## Antibiotic biosynthesis monooxygenase (RHTO_00974), Rhodotorula toruloides [M7WWJ9]

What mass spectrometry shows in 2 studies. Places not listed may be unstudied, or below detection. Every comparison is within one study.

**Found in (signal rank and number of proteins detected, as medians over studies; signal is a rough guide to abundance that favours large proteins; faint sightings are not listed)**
• cultured cells  #1500 of 3100 (1 study)

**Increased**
• Rhodotorula toruloides CBS 14 cells grown in batch bioreactor cultures under nitrogen limitation; xylose vs glucose as sole carbon source: 4.3x (n=3)
• Rhodotorula toruloides cells grown on xylose in batch bioreactors; 120 h stationary phase vs 48 h exponential phase: 1.6x (n=3)